Ahy_A03g010398 – Aspartate carbamoyltransferase, Arachis hypogaea

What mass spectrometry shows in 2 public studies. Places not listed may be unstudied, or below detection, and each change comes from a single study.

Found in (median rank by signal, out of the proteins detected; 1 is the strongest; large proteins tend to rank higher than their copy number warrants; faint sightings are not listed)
• gynophore: rank 1000 of 5700 (1 study)
• seed: rank 1300 of 3100 (1 study)

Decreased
• gynophores (pegs) of field-grown peanut cultivar Huayu 25 | underground pegs (5 days in soil) vs aerial pegs | 1.6x (n=3)